## Mus musculus Grin1 (Glutamate receptor ionotropic, NMDA 1)

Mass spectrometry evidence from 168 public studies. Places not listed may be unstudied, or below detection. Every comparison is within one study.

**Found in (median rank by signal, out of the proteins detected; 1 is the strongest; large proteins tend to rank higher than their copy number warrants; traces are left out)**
thalamus	#540 of 8800 (1 study)
prefrontal cortex	#610 of 5600 (4 studies, 420 to 1100)
hippocampus	#730 of 4300 (41 studies, middle half 530 to 870)
medial prefrontal cortex	#620 of 2400 (1 study)
frontal cortex	#930 of 5400 (2 studies, 870 to 990)
brain	#970 of 5300 (39 studies, middle half 730 to 1700)
dentate gyrus	#830 of 3800 (2 studies, 760 to 900)
cerebral cortex	#990 of 4800 (14 studies, middle half 690 to 1400)
cultured hippocampal neurons	#1000 of 4400 (1 study)
striatum	#1200 of 5200 (8 studies, middle half 1100 to 1400)
motor cortex	#860 of 2100 (1 study)
hippocampal graft (Homo sapiens with Mus musculus)	#1800 of 7600 (1 study)
hippocampal slice culture	#910 of 1800 (1 study)
hippocampal neurons	#1900 of 7300 (2 studies, 1800 to 2000)
primary neurons	#2200 of 9200 (1 study)
mixed forebrain culture	#1400 of 3300 (1 study)
cortex	#1600 of 4200 (3 studies, 750 to 2600)
olfactory bulb	#1500 of 3600 (3 studies, 1200 to 1600)
cortical neurons	#2000 of 6000 (5 studies, 1600 to 4500)
hippocampal CA pyramidal cell layer	#1700 of 3800 (1 study)
nucleus accumbens	#1700 of 3600 (2 studies, 990 to 2500)
cerebellum	#2400 of 6600 (5 studies, 1800 to 2900)
hypothalamus	#2400 of 6300 (5 studies, 2000 to 3900)
dentate gyrus granule cell layer	#1900 of 3700 (1 study)
cortico-hippocampal neurons	#2100 of 3800 (1 study)
spinal cord	#2500 of 5300 (2 studies, 2000 to 3000)
brainstem	#2100 of 3300 (1 study)
forebrain excitatory neurons	#2600 of 4700 (1 study)
MIN6 cells	#4000 of 8300 (1 study)
retina	#3900 of 7300 (3 studies, 1300 to 4600)
forebrain	#5000 of 7600 (1 study)

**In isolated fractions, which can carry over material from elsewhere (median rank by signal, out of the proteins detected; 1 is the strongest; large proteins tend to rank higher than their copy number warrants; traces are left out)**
forebrain, integral membranes	#96 of 1900 (1 study)
hippocampus, autophagic vesicles	#100 of 1800 (1 study)
cerebral cortex, synaptoneurosomes	#270 of 8600 (1 study)
hippocampus, P2 membrane fraction	#220 of 2900 (1 study)
hippocampus, synaptosomes	#380 of 4900 (4 studies, 260 to 580)
brain, membranes	#360 of 3900 (3 studies, 330 to 400)
cerebral cortex, synaptic membranes	#200 of 1100 (1 study)
prefrontal cortex, synaptic membranes	#330 of 3100 (1 study)
brain, synaptic vesicles	#360 of 3100 (1 study)
brain, synaptosomes	#280 of 1800 (1 study)
cerebral cortex, synaptosomes	#560 of 6400 (2 studies, 300 to 820)
cerebral cortex, synaptic fraction	#300 of 1700 (1 study)
hippocampus, synaptic membranes	#400 of 2900 (1 study)
brain, extracellular vesicles	#430 of 2100 (3 studies, 350 to 1100)
striatum synaptosomes, synaptosomes	#480 of 2500 (1 study)
hippocampus, FACS-sorted mossy fiber synaptosomes	#490 of 2400 (1 study)
striatum, synaptic membranes	#520 of 2700 (2 studies, 370 to 680)
synaptosomes	#510 of 2300 (2 studies, 450 to 580)
striatum, synaptosomes	#950 of 7800 (1 study)
brain, synaptoneurosomes	#780 of 4300 (1 study)
frontal cortex, synaptosomes	#800 of 2800 (1 study)
spinal cord, insoluble fraction	#1100 of 3800 (1 study)
cerebral cortex, cytosol	#1800 of 8200 (1 study)
cortical neuron soma, soma	#1700 of 5800 (1 study)

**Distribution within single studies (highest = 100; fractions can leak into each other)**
brain 100, kidney 17, liver 15
hippocampus 100, cerebral cortex 83, cerebellum 29
brain 100, liver 21, kidney 19
brain 100
dorsal spinal cord 100, dorsal root ganglion 12
hippocampus 100, frontal cortex 71, olfactory bulb 46, striatum 42, down to cerebellum 25

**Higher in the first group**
brain of C57BL/6J mice | 4 weeks vs 1 week of age | 1.8× (n=9)
polysome fraction from neocortex of CD-1 mice | E17 vs E15.5 | 2.7× (n=3)

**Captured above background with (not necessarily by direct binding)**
cerebellum homogenates of 5-week-old mice | photosensitizer compound 2 vs control compound | 45× (n=3)
biotin-labeled proteins enriched from mouse cerebellum after in vivo photo-proximity labeling with GRID2 nanobody Nb381-DBF and labeling reagent 2 | light irradiation (100 mA) vs no light | quantified only in light 100 mA (n=2)
biotin-labeled proteins enriched from mouse cerebellum after in vivo photo-proximity labeling with GRID2 nanobody Nb381-DBF and labeling reagent 3 (Hyd-PEG4-dBt) | light irradiation (100 mA) vs no light | 2.8× (n=2)
biotin-labeled proteins enriched from mouse cerebellum after in vivo photo-proximity labeling with labeling reagent 2 | Nb381-DBF (GRID2-targeted) vs MBF-COOH photosensitizer | quantified only in Nb381-DBF (n=2)
BioID streptavidin pull-downs from cultured mouse cortical neurons | PSD95 BioID pull-down vs luciferase BioID control | 3.2× (n=3)
BioID streptavidin pull-downs from cultured mouse cortical neurons | GRIA2 BioID pull-down vs luciferase BioID control | 2.3× (n=3)
biotinylated proteins captured from hippocampal CA1 pyramidal neurons of mice | PSD95 intrabody-TurboID vs control TurboID, wild-type mice, 1 month | 5.7× (n=4)
biotinylated proteins captured from hippocampal CA1 pyramidal neurons of mice | PSD95 intrabody-TurboID vs control TurboID, AppNL-G-F mice, 1 month | 3.7× (n=4)
biotinylated proteins captured from hippocampal CA1 pyramidal neurons of mice | PSD95 intrabody-TurboID vs control TurboID, wild-type mice, 6 months | 3.4× (n=4)
biotinylated proteins captured from hippocampal CA1 pyramidal neurons of mice | PSD95 intrabody-TurboID vs control TurboID, AppNL-G-F mice, 6 months | 2.7× (n=4); this study has 3 more such comparisons
anti-FLAG pull-downs from hippocampus of P150 mice | PSD95-FLAG pull-down vs no-FLAG control | 1400× (n=3)
anti-DDX41 or IgG immunoprecipitates from mouse retina | anti-DDX41 pull-down from wild-type vs IgG control pull-down | 3× (n=4)

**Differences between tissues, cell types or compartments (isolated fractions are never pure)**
Mus musculus | brain capillary fraction vs whole brain lysate | 5.4× lower (n=4)
Mus musculus | isolated brain endothelial cells vs full brain tissue | 12× lower (n=4)
Mus musculus synaptic membranes | cerebellum vs hippocampus, males | 2.8× lower (n=4)
Mus musculus | cerebellum vs frontal cortex | 2.9× lower (n=8)
Mus musculus | dorsal spinal cord vs dorsal root ganglia | 8.4× higher (n=6)
Mus musculus | hippocampus vs cerebral cortex | 1.6× higher (n=16)
Mus musculus | kidney vs brain | 6× lower (n=2)
Mus musculus | kidney vs brain | 5.3× lower (n=2)
Mus musculus | liver vs brain | 6.5× lower (n=2)
Mus musculus | liver vs brain | 4.8× lower (n=2)

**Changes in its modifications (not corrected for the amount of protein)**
S890 phosphorylation (P35438): cortex of 4-6 week-old mice | TrkC D240A;D242A knock-in vs wild type | 1.3× higher (n=4)